# Schizosaccharomyces pombe Sideroflexin fsf1 (fsf1)

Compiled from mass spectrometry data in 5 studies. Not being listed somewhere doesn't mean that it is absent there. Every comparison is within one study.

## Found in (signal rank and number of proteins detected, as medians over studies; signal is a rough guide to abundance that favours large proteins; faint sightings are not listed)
- cultured cells; no. 810 of 2400 (4 studies, 740 to 1400)

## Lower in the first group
- phosphate-free medium for 8 h vs before starvation [Schizosaccharomyces pombe whole-cell lysates]: 1.4×
- phosphate-free medium for 12 h vs before starvation [Schizosaccharomyces pombe whole-cell lysates]: 1.4×
- phosphate-free medium for 24 h vs before starvation [Schizosaccharomyces pombe whole-cell lysates]: 1.4×